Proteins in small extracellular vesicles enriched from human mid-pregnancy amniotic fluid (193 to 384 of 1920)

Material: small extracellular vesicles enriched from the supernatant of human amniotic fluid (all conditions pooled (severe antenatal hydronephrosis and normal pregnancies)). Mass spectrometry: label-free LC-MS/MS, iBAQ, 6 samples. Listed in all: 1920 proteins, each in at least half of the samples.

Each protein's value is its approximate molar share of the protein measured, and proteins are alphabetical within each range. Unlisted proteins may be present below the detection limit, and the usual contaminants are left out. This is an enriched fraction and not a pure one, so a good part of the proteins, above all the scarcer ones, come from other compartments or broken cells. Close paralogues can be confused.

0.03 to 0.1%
A1BG — known location: secreted
A2M — known location: secreted
AKR1A1 — known location: cytoplasm and cytosol
ALDOA — known location: cytoplasm and myofibril
ANXA7
APOB — known location: cytoplasm and secreted
AQP5 — known location: apical cell membrane and cell membrane
ARHGDIA — known location: cytoplasm
ATP6V1B2 — known location: apical cell membrane and melanosome
BAIAP2 — known location: cytoplasm and membrane
BPIFB4 — known location: secreted and cytoplasm
C1QB — known location: secreted and cell surface
C1QC — known location: secreted and cell surface
C5 — known location: secreted and target cell membrane
C7 — known location: secreted and target cell membrane
C8G — known location: secreted and target cell membrane
CAB39 — known location: cytoplasm
CAPG — known location: nucleus and cytoplasm
CD14 — known location: cell membrane and secreted
CD47 — known location: cell membrane
CD82 — known location: cell membrane and cytoplasmic vesicle
CEACAM7 — known location: cell membrane and apical cell membrane
CHMP1B — known location: cytoplasm and cytosol
CHMP4B — known location: cytoplasm and cytosol
CLCA1 — known location: secreted and extracellular space
CLDN3 — known location: cell junction and tight junction
CLDN6 — known location: cell junction and tight junction
CLIC4 — known location: cytoplasm and cytoskeleton
CLIC5 — known location: cytoplasm and cytoskeleton
CLIC6 — known location: cytoplasm and cell membrane
COL1A1 — known location: secreted and extracellular space
COL6A1 — known location: secreted and extracellular space
CPB2 — known location: secreted
CPNE3 — known location: nucleus and cytoplasm
CRABP2 — known location: cytoplasm and endoplasmic reticulum
CRIP1
CRIP2
CYBRD1 — known location: cell membrane and apical cell membrane
DBI — known location: endoplasmic reticulum and Golgi
DPEP1 — known location: apical cell membrane and cell projection
EEF1A1/EEF1A1P5 — known location: cytoplasm and nucleus
EHD4 — known location: early endosome membrane and recycling endosome membrane
EMILIN2 — known location: secreted and extracellular space
EPS8 — known location: cytoplasm and cell cortex
EPS8L1 — known location: cytoplasm
EPS8L3 — known location: cytoplasm
FABP1 — known location: cytoplasm
FABP5 — known location: cytoplasm and nucleus
FBLN1 — known location: secreted and extracellular space
FBLN2 — known location: secreted and extracellular space
FGA — known location: secreted
FKBP1A — known location: cytoplasm and cytosol
FOLH1/FOLH1B — known location: cell membrane and cytoplasm
FTL — known location: cytoplasmic vesicle and autophagosome
GC — known location: secreted
GDI2 — known location: cytoplasm and membrane
GNAI3 — known location: cytoplasm and cell membrane
GNAQ — known location: cell membrane and Golgi
GNAS — known location: cell membrane and apical cell membrane
GNB2 — known location: cytoplasm and perinuclear region
GPX3 — known location: secreted
GSN — known location: cytoplasm and cytoskeleton
GSTA2/GSTA1/GSTA3 — known location: cytoplasm
GSTO1 — known location: cytoplasm and cytosol
H2BC14/H2BC15/H2BC9/… — known location: nucleus and chromosome
HPX — known location: secreted
HSPA1B/HSPA1A — known location: cytoplasm and cytoskeleton
HSPA8 — known location: cytoplasm and melanosome
HTRA3 — known location: secreted
ICAM1 — known location: membrane
IFT74 — known location: cell projection and cilium
IGFALS — known location: secreted and extracellular space
IGHV4-34/IGHV4-59/IGHV4-38-2/… — known location: secreted and cell membrane
IGKV3-15/IGKV3D-7 — known location: secreted and cell membrane
IGKV4-1 — known location: secreted and cell membrane
IGLL5/IGLC1 — known location: secreted and cell membrane
IGLV1-47 — known location: secreted and cell membrane
IGSF1 — known location: membrane and secreted
ITGB1 — known location: cell membrane and cell projection
JUP — known location: cell junction and adherens junction
LAMB1 — known location: secreted and extracellular space
LBP — known location: secreted and cytoplasmic granule membrane
LDHB — known location: cytoplasm and mitochondrion
LGALS4
MFAP2 — known location: secreted and extracellular space
MT2A/MT1X/MT1G
MUC4 — known location: cell membrane and secreted
MVB12A — known location: cytoplasm and nucleus
MYO1D — known location: cytoplasm and perikaryon
NIBAN2 — known location: cytoplasm and cytosol
NID2 — known location: secreted and extracellular space
NUTF2 — known location: cytoplasm and cytosol
OLFML3 — known location: secreted
ORM1 — known location: secreted
PACSIN3 — known location: cytoplasm and cell membrane
PDCD10 — known location: cytoplasm and Golgi
PEBP1 — known location: cytoplasm
PEF1 — known location: cytoplasm and endoplasmic reticulum
PERP — known location: cell junction and desmosome
PGAM1
PLOD1 — known location: rough endoplasmic reticulum membrane
PON1 — known location: secreted and extracellular space
PRDX1 — known location: cytoplasm and melanosome
PRDX2 — known location: cytoplasm
PRDX5 — known location: mitochondrion and cytoplasm
PRDX6 — known location: cytoplasm and lysosome
PROM2 — known location: apical cell membrane and basolateral cell membrane
PRSS8 — known location: cell membrane and secreted
RAB10 — known location: cytoplasmic vesicle membrane and Golgi
RAB11B/RAB11A — known location: recycling endosome membrane and cytoplasmic vesicle
RAB35 — known location: cell membrane and membrane
RAB5C — known location: cell membrane and early endosome membrane
RAB6A/RAB6B — known location: Golgi and cytoplasmic vesicle
RALA — known location: cell membrane and cleavage furrow
RALB — known location: cell membrane and midbody
RAN — known location: nucleus and cytoplasm
RAP1B/RAP1BL — known location: cell membrane and cytoplasm
RBP2 — known location: cytoplasm
RHCG — known location: cell membrane and apical cell membrane
RHOA — known location: cell membrane and cytoplasm
S100A8 — known location: secreted and cytoplasm
S100P — known location: nucleus and cytoplasm
SERPIND1
SFN — known location: cytoplasm and nucleus
SLC15A1 — known location: apical cell membrane
SLC22A9 — known location: basolateral cell membrane
SLC34A2 — known location: apical cell membrane
SLC3A1 — known location: cell membrane and apical cell membrane
SLC5A1 — known location: apical cell membrane
SMIM1 — known location: cell membrane
SMIM5 — known location: membrane
SMPDL3B — known location: secreted and cell membrane
SNAP23 — known location: cell membrane and synapse
SOD3 — known location: secreted and extracellular space
SPON2 — known location: secreted and extracellular space
SRI — known location: cytoplasm and sarcoplasmic reticulum membrane
STEAP4 — known location: cell membrane and Golgi
SUSD2 — known location: cell membrane
TACSTD2 — known location: membrane
TAGLN2
TGM2 — known location: cytoplasm and cytosol
TIMP1 — known location: secreted
TMC4 — known location: membrane
TMC5 — known location: membrane
TNXB — known location: secreted and extracellular space
TPPP3 — known location: cytoplasm and cytoskeleton
TSPAN8 — known location: cell membrane
UMOD — known location: apical cell membrane and basolateral cell membrane
UPK1A — known location: membrane
UPK2 — known location: cell membrane
VPS37B — known location: late endosome membrane
VPS4B — known location: late endosome membrane
VTA1 — known location: cytoplasm and endosome membrane
YWHAB — known location: cytoplasm and melanosome
YWHAQ — known location: cytoplasm
ZG16B — known location: secreted and cytoplasm

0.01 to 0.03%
ACTN4 — known location: nucleus and cytoplasm
ACTR2 — known location: cytoplasm and cytoskeleton
ALDH1A1 — known location: cytoplasm and cytosol
APOH — known location: secreted
APOL1 — known location: secreted
ARF4 — known location: Golgi and membrane
ARPC4 — known location: cytoplasm and cytoskeleton
BLVRB — known location: cytoplasm
C8B — known location: secreted and target cell membrane
CD99 — known location: membrane
CFH — known location: secreted
CKB — known location: cytoplasm and cytosol
CSE1L — known location: cytoplasm and nucleus
DSTN
EVPL — known location: cell junction and desmosome
GIPC2 — known location: cytoplasm
HAPLN3 — known location: secreted and extracellular space
HSP90AA1 — known location: nucleus and cytoplasm
ITGAV — known location: cell membrane and cell junction
LCT — known location: apical cell membrane
MGAM2 — known location: membrane
PLSCR1 — known location: cell membrane and nucleus
PPL — known location: cell junction and desmosome
PSCA — known location: cell membrane
PTPN6 — known location: cytoplasm and nucleus
RAP1A — known location: cell membrane and cytoplasm
RHOG — known location: cell membrane
SARG — known location: cytoplasm
SERPINA6 — known location: secreted
SHBG — known location: secreted
THBS1 — known location: secreted and cell surface
TSPAN6 — known location: membrane
VAMP8 — known location: lysosome and early endosome membrane
VIL1 — known location: cytoplasm and cytoskeleton
VTCN1 — known location: cell membrane
WDR1 — known location: cytoplasm and cytoskeleton